# Pseudomonas aeruginosa mmsA (Methylmalonate-semialdehyde dehydrogenase [acylating]) [P28810]

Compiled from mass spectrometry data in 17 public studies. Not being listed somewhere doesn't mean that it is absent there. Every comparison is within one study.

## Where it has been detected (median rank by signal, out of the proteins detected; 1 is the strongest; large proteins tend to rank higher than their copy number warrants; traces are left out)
• pellicle biofilm | rank 75 of 1800 (1 study)
• cultured cells | rank 300 of 2800 (15 studies, middle half 200 to 690)
• cultured cells (Pseudomonas aeruginosa with Pseudomonas phage phiKZ) | rank 700 of 3000 (2 studies, 460 to 950)

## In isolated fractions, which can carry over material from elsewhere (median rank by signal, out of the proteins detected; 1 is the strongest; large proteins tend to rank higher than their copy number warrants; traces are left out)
• cultured cells, culture medium | rank 72 of 350 (1 study)
• cultured cells, membranes | rank 320 of 3600 (1 study)

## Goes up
• Pseudomonas aeruginosa clinical isolate LESB58 grown in cation-adjusted Mueller-Hinton broth; hydrogen peroxide (2 h) vs untreated 2 h control: 2.1× (n=4)

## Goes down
• Pseudomonas aeruginosa clinical isolate LESB58 grown in cation-adjusted Mueller-Hinton broth; carbenicillin (4 h) vs untreated 4 h control: 1.9× (n=4)
• Pseudomonas aeruginosa cultured in LB medium to early stationary phase; oxaborole-resistant mutant 5 vs wild type: 1.8× (n=4)
• Pseudomonas aeruginosa cultured in LB medium to early stationary phase; oxaborole-resistant mutant 7 vs wild type: 2× (n=4)
• Pseudomonas aeruginosa cultured in LB medium to early stationary phase; oxaborole-resistant mutant 10 vs wild type: 3.6× (n=4)
• Pseudomonas aeruginosa cultured in LB medium to early stationary phase; oxaborole-resistant mutant 11 vs wild type: 4.3× (n=4)
• Pseudomonas aeruginosa UCBPP-PA14 cells in MOPS minimal medium; 24 h carbon starvation (after nitrogen starvation) vs 48 h nitrogen starvation: 2× (n=4)
• Pseudomonas aeruginosa UCBPP-PA14 cells in MOPS minimal medium; nutrient-replete growth vs 48 h nitrogen starvation: 15× (n=4)